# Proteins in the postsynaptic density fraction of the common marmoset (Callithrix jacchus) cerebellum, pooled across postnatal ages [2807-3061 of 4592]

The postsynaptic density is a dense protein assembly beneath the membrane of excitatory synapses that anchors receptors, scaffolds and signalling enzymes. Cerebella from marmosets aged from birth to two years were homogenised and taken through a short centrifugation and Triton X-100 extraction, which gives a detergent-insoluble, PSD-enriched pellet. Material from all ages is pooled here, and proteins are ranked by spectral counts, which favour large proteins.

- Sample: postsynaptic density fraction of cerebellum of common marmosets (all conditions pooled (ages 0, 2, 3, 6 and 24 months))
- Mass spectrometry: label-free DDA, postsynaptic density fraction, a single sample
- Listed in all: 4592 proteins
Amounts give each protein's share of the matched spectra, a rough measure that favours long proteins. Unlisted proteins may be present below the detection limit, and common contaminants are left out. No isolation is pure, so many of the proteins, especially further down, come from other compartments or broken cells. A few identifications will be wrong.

gene_or_accession,description,abundance (ppm)
gi675648334,"inorganic pyrophosphatase 2, mitochondrial",49
gi1060971534,U4/U6 small nuclear ribonucleoprotein Prp31,49
gi296210722,ADP-ribosylation factor 5,49
gi296229727,"28S ribosomal protein S14, mitochondrial",49
gi675670045,ELAV-like protein 4 isoform X1,49
gi391852636,ATP-dependent RNA helicase DDX3Y,49
gi296200240,U2 small nuclear ribonucleoprotein B'',49
gi390462005,serine incorporator 1,49
gi532520274,semaphorin-6A precursor,49
gi675737386,ribonuclease UK114,49
gi532218613,ribonucleoprotein PTB-binding 1,49
gi1060957024,focal adhesion kinase 1 isoform X1,49
gi675762526,coiled-coil domain-containing protein 9,49
gi1060932015,myeloperoxidase isoform X1,49
gi1060994158,mitochondrial import inner membrane translocase subunit Tim22,49
gi675696997,protein phosphatase methylesterase 1 isoform X1,49
gi296229144,ragulator complex protein LAMTOR2 isoform X1,49
gi296212515,decorin,49
gi1061013882,ankyrin repeat and MYND domain-containing protein 2 isoform X1,49
gi532514104,Golgin subfamily A member 7B,49
gi532510585,putative phospholipid-transporting ATPase IB,49
gi675671762,CTTNBP2 N-terminal-like protein,49
gi390473251,nucleolysin TIAR isoform X1,49
gi296225996,selenocysteine-specific elongation factor,49
gi296218359,protein PAT1 homolog 1,49
gi296207169,nuclear migration protein nudC,49
gi296192854,receptor expression-enhancing protein 2 isoform X1,49
gi1060990650,pre-mRNA-processing factor 6,49
gi1060964550,tyrosine-protein kinase Fer isoform X1,49
gi1060940312,stonin-2 isoform X2,49
gi675709463,2-aminoethanethiol dioxygenase,49
gi675668440,mitochondrial ubiquitin ligase activator of NFKB 1,49
gi532334117,potassium voltage-gated channel subfamily KQT member 2 isoform b,49
gi296231774,zinc finger CCCH domain-containing protein 18,49
gi296220386,"28S ribosomal protein S16, mitochondrial",49
gi296194262,arylsulfatase B,49
gi1060999232,mitochondrial thiamine pyrophosphate carrier isoform X1,49
gi324707972,transmembrane emp24 domain-containing protein 7 precursor,49
gi1060959919,regulation of nuclear pre-mRNA domain-containing protein 2 isoform X1,49
gi296202332,nuclear pore complex protein Nup88 isoform X1,49
gi1060940699,eukaryotic translation initiation factor 5 isoform X1,49
gi1060945431,3-phosphoinositide-dependent protein kinase 1 isoform X1,49
gi1061007919,alpha-mannosidase 2x isoform X1,49
gi296198194,peroxisome biogenesis factor 6,49
gi296198539,stromal membrane-associated protein 1 isoform X1,49
gi675649010,ecto-ADP-ribosyltransferase 3 isoform X1,49
gi675659910,"LOW QUALITY PROTEIN: proline-, glutamic acid- and leucine-rich protein 1",49
gi675698498,spondin-1 isoform X1,49
gi1060982468,protocadherin-7 isoform X1,49
gi532510954,vacuolar protein sorting-associated protein 52 homolog,49
gi675734674,protein FAM92A1 isoform X1,46
gi1060980979,LOW QUALITY PROTEIN: BMP-2-inducible protein kinase,46
gi532516910,cap-specific mRNA (nucleoside-2'-O-)-methyltransferase 1,46
gi675770972,deoxyribonuclease-1-like 1 isoform X1,46
gi1060961464,transmembrane and coiled-coil domains protein 2,46
gi675666538,protein phosphatase 1 regulatory subunit 7,46
gi675709105,inorganic pyrophosphatase,46
gi296230202,small nuclear ribonucleoprotein E,46
gi1060931244,LOW QUALITY PROTEIN: epidermal growth factor receptor kinase substrate 8-like protein 1,46
gi532523910,"spectrin beta chain, non-erythrocytic 4 isoform sigma5",46
gi675680372,17-beta-hydroxysteroid dehydrogenase type 6,46
gi675669334,"28S ribosomal protein S15, mitochondrial isoform X1",46
gi296210930,probable ATP-dependent RNA helicase DDX47,46
gi296209186,synaptobrevin homolog YKT6,46
gi296207694,probable rRNA-processing protein EBP2,46
gi296198257,leucine-rich repeat-containing protein 73,46
gi1060948836,LOW QUALITY PROTEIN: synaptotagmin-4,46
gi1061010106,uncharacterized protein LOC108592520,46
gi1060988727,NHS-like protein 1 isoform X1,46
gi1060937513,nuclear pore complex protein Nup50 isoform X1,46
gi296200584,acyl-coenzyme A thioesterase 8 isoform X1,46
gi296202148,peroxisomal sarcosine oxidase,46
gi296208691,calcium-binding mitochondrial carrier protein SCaMC-1,46
gi675637173,intracellular hyaluronan-binding protein 4 isoform X1,46
gi296231472,26S proteasome non-ATPase regulatory subunit 7,46
gi1061020464,sodium/hydrogen exchanger 6 isoform X1,46
gi1060960585,astrocytic phosphoprotein PEA-15 isoform X3,46
gi675743289,transcriptional repressor p66-beta,46
gi675643027,probable ATP-dependent RNA helicase DDX46 isoform X1,46
gi296224740,LOW QUALITY PROTEIN: chloride channel protein 2,46
gi1060961742,gap junction gamma-2 protein,46
gi1060972534,LOW QUALITY PROTEIN: coatomer subunit epsilon,46
gi1061014026,asparagine synthetase [glutamine-hydrolyzing],46
gi1061008204,LOW QUALITY PROTEIN: agrin,46
gi1060958198,LOW QUALITY PROTEIN: death-inducer obliterator 1-like,46
gi1060956190,chromodomain-helicase-DNA-binding protein 7 isoform X1,46
gi1061009458,junctional protein associated with coronary artery disease isoform X1,46
gi675640784,uncharacterized protein KIAA1671 homolog,46
gi532506539,ATP-dependent RNA helicase DDX42,46
gi390475912,protein THEM6,46
gi296204031,vacuolar protein sorting-associated protein 33B isoform X1,46
gi296192188,ribosome maturation protein SBDS,46
gi1060944700,synembryn-A isoform X1,46
gi1060961551,complement decay-accelerating factor isoform X1,46
gi390468605,FERM domain-containing protein 5 isoform X1,46
gi1060995863,dephospho-CoA kinase domain-containing protein,46
gi390461215,protein DEK,46
gi1060937089,eukaryotic translation initiation factor 4E transporter isoform X1,46
gi1060949591,LOW QUALITY PROTEIN: disks large-associated protein 2,46
gi1060935345,DOMON domain-containing protein FRRS1L,46
gi296195917,ragulator complex protein LAMTOR3,46
gi296199395,splicing factor 3B subunit 5,46
gi296209147,"28S ribosomal protein S24, mitochondrial",46
gi675708892,dnaJ homolog subfamily B member 12 isoform X2,46
gi532522776,splicing factor 3A subunit 2,46
gi532508534,coiled-coil domain-containing protein 85C,46
gi296228928,SNARE-associated protein Snapin,46
gi532511426,allograft inflammatory factor 1-like isoform 1,46
gi675642275,E3 ubiquitin-protein ligase TRIM56,46
gi1061017402,CCR4-NOT transcription complex subunit 2 isoform X1,46
gi1060966939,WD repeat-containing protein 59,46
gi675674579,TRPM8 channel-associated factor 1 isoform X1,46
gi296207476,LOW QUALITY PROTEIN: protein argonaute-3,46
gi532344533,protein kinase C beta type isoform 2,46
gi532348513,G-protein coupled receptor-associated sorting protein 2,46
gi1060994162,active breakpoint cluster region-related protein,46
gi296236446,glypican-4,46
gi1060943173,LOW QUALITY PROTEIN: reticulocalbin-1,46
gi675746831,transmembrane and coiled-coil domain-containing protein 1,46
gi1060947713,semaphorin-4G,46
gi1060962783,protein BUD31 homolog,46
gi1060966883,chromosome transmission fidelity protein 8 homolog,46
gi1060977693,LOW QUALITY PROTEIN: peroxisomal acyl-coenzyme A oxidase 3,43
gi675770840,biglycan,43
gi675756515,GTP-binding protein Di-Ras1,43
gi1060936750,breakpoint cluster region protein-like,43
gi296236904,macrophage migration inhibitory factor,43
gi532436983,"cytochrome c oxidase subunit 7A2, mitochondrial precursor",43
gi1060946196,general transcription factor 3C polypeptide 1,43
gi675757243,trafficking protein particle complex subunit 5 isoform X1,43
gi675715211,protein farnesyltransferase/geranylgeranyltransferase type-1 subunit alpha isoform X1,43
gi675693784,mitochondrial import inner membrane translocase subunit Tim8 B,43
gi296214289,cell death regulator Aven,43
gi532507082,platelet-activating factor acetylhydrolase IB subunit beta isoform a,43
gi296223105,LOW QUALITY PROTEIN: CCR4-NOT transcription complex subunit 11,43
gi1060987601,"reticulon-4-interacting protein 1, mitochondrial isoform X1",43
gi675655928,DDRGK domain-containing protein 1,43
gi296231712,coactosin-like protein isoform X1,43
gi532520200,SRSF protein kinase 1,43
gi1061011744,LOW QUALITY PROTEIN: ubiquitin carboxyl-terminal hydrolase 24,43
gi296227904,U2 snRNP-associated SURP motif-containing protein isoform X1,43
gi532271344,phostensin,43
gi675741781,myomegalin isoform X1,43
gi675691175,tetratricopeptide repeat protein 9A,43
gi532502369,proteasome subunit beta type-3,43
gi296233629,tubulin-folding cofactor B,43
gi296209774,RUN domain-containing protein 3B isoform X3,43
gi166831589,basic FGF-repressed Zic binding protein isoform a (predicted),43
gi1060975796,GRAM domain-containing protein 1A isoform X1,43
gi296217778,small VCP/p97-interacting protein,43
gi391852801,DNA repair protein XRCC4,43
gi675758069,glucosidase 2 subunit beta,43
gi675745512,protein SMG7 isoform X1,43
gi675737675,translocation protein SEC62,43
gi296214486,dolichyl-diphosphooligosaccharide--protein glycosyltransferase subunit DAD1,43
gi532524050,serine/threonine-protein kinase STK11,43
gi532518406,calcium-transporting ATPase type 2C member 1 isoform 2a,43
gi532509711,calsequestrin-2 precursor,43
gi532508558,phosphatidylserine synthase 1,43
gi532288596,alpha-L-iduronidase precursor,43
gi532279334,apoptosis regulator BAX isoform alpha,43
gi296220342,coiled-coil-helix-coiled-coil-helix domain-containing protein 1,43
gi1061011755,disabled homolog 1 isoform X1,43
gi532286380,scaffold attachment factor B2,43
gi675770674,myotubularin-related protein 1 isoform X1,43
gi1060938822,"complex I intermediate-associated protein 30, mitochondrial",43
gi390473699,LOW QUALITY PROTEIN: transforming acidic coiled-coil-containing protein 1,43
gi296230239,ras-related protein Rab-4A isoform X1,43
gi296214561,polyadenylate-binding protein 2,43
gi532451225,mitofusin-1,43
gi675739148,5'-3' exoribonuclease 1 isoform X1,43
gi675646167,"hydroxymethylglutaryl-CoA synthase, cytoplasmic",43
gi532446173,aldo-keto reductase family 1 member C1,43
gi532327461,"sulfide:quinone oxidoreductase, mitochondrial",43
gi296189811,serine palmitoyltransferase 1,43
gi675668901,wiskott-Aldrich syndrome protein family member 2,43
gi296225377,WD repeat-containing protein 82,43
gi1060960442,hepatoma-derived growth factor,43
gi675762721,cytohesin-2 isoform X1,43
gi532216479,putative adenosylhomocysteinase 3 isoform a,43
gi532522510,cytoplasmic FMR1-interacting protein 2,43
gi296210736,prosaposin receptor GPR37,43
gi1061014415,synaptophysin-like protein 1 isoform X1,43
gi1060989621,afadin isoform X9,43
gi675771839,DNA repair protein RAD50,43
gi532521536,actin filament-associated protein 1 isoform A,43
gi1061002467,"probable threonine--tRNA ligase 2, cytoplasmic",43
gi675719382,LIM and senescent cell antigen-like-containing domain protein 1 isoform X5,43
gi532509699,uncharacterized protein KIAA0195,43
gi296189785,amyloid beta A4 precursor protein-binding family A member 1 isoform X1,43
gi1061016557,protein bicaudal D homolog 1 isoform X4,43
gi675681627,synaptotagmin-1 isoform X2,43
gi675744149,nestin,43
gi1060949939,GDNF family receptor alpha-2,43
gi1060997254,LOW QUALITY PROTEIN: polymerase delta-interacting protein 2,43
gi1061006177,protein unc-80 homolog isoform X1,43
gi532517761,CLIP-associating protein 2 isoform 2,41
gi1060948412,LOW QUALITY PROTEIN: BCL2/adenovirus E1B 19 kDa protein-interacting protein 3,41
gi532511542,zinc transporter ZIP10 precursor,41
gi1060970659,phospholipid phosphatase-related protein type 3,41
gi1060970109,cystathionine beta-synthase isoform X1,41
gi1060997785,C-Jun-amino-terminal kinase-interacting protein 4 isoform X1,41
gi532442867,WW domain-binding protein 11,41
gi675702882,Bardet-Biedl syndrome 1 protein isoform X1,41
gi532450155,mitochondrial-processing peptidase subunit alpha precursor,41
gi390469481,"glutaredoxin-related protein 5, mitochondrial",41
gi296230039,dual specificity protein phosphatase 10,41
gi296203470,fructosamine-3-kinase,41
gi296196929,wolframin,41
gi296193066,NEDD4 family-interacting protein 1,41
gi532343275,alpha-actinin-4,41
gi390468646,LOW QUALITY PROTEIN: microtubule-associated protein 1A,41
gi675649003,nucleoporin p54 isoform X1,41
gi675661907,gap junction beta-6 protein,41
gi675652596,mitochondrial import receptor subunit TOM6 homolog,41
gi296194360,transcription factor BTF3,41
gi532523764,brefeldin A-inhibited guanine nucleotide-exchange protein 2,41
gi296201773,DDB1- and CUL4-associated factor 7,41
gi296202908,dnaJ homolog subfamily C member 7 isoform X1,41
gi296207025,PITH domain-containing protein 1,41
gi296213459,pleckstrin homology domain-containing family O member 2,41
gi296222389,uncharacterized protein C18orf8 homolog isoform X1,41
gi532340309,MYC-induced nuclear antigen isoform a,41
gi1060961243,kinesin-like protein KIF21B,41
gi390459919,"cAMP-specific 3',5'-cyclic phosphodiesterase 4D isoform X2",41
gi532523022,ensconsin isoform 2,41
gi675692644,mitochondrial basic amino acids transporter,41
gi1060953549,PEX5-related protein isoform X1,41
gi1060942657,amyloid beta A4 precursor protein-binding family B member 1,41
gi532512398,fatty acyl-CoA reductase 1,41
gi296226776,stathmin-2 isoform X1,41
gi296209223,NAC-alpha domain-containing protein 1 isoform X2,41
gi1061019482,FUN14 domain-containing protein 2,41
gi1061013599,beta-chimaerin isoform X1,41
gi1060936286,WD repeat-containing protein 5 isoform X3,41
gi675664936,inactive phospholipase C-like protein 1 isoform X1,41
gi532515868,DNA-dependent protein kinase catalytic subunit isoform 1,41
gi675717946,cytochrome b5 isoform X1,41
gi532290554,"aldehyde dehydrogenase X, mitochondrial precursor",41
gi296233698,protein phosphatase 1 regulatory subunit 14A,41
gi296211788,SPRY domain-containing protein 3,41
gi390475755,RNA-binding Raly-like protein isoform X1,41
gi296228059,ras-related protein Rab-6B,41
gi675763886,voltage-dependent calcium channel gamma-7 subunit,41
gi675702087,O-acetyl-ADP-ribose deacetylase MACROD1,41
gi296209622,replication protein A 14 kDa subunit,41
gi675659365,synergin gamma isoform X1,41
gi532280938,transmembrane protein 63B,41
gi296204899,UBX domain-containing protein 4,41
gi1061000034,L-xylulose reductase isoform X1,41
gi1060994329,phosphatidylinositol transfer protein alpha isoform,41
gi296208765,glutathione S-transferase Mu 3,41
gi296212761,mitochondrial 10-formyltetrahydrofolate dehydrogenase,41
gi1061017332,LOW QUALITY PROTEIN: glutamate receptor-interacting protein 1,41
gi675691063,LOW QUALITY PROTEIN: coiled-coil domain-containing protein 177,41